rpsL, Small ribosomal subunit protein uS12, Flavobacterium johnsoniae

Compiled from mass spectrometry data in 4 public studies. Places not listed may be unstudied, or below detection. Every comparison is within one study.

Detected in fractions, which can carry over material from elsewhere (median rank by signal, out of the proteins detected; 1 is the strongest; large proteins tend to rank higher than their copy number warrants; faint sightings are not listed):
cultured cells, 70S ribosomes	#20 of 81 (1 study)
cultured cells, outer membrane	#130 of 1800 (1 study)
cultured cells, membranes	#310 of 1600 (1 study)
cultured cells, soluble fraction	#560 of 2400 (1 study)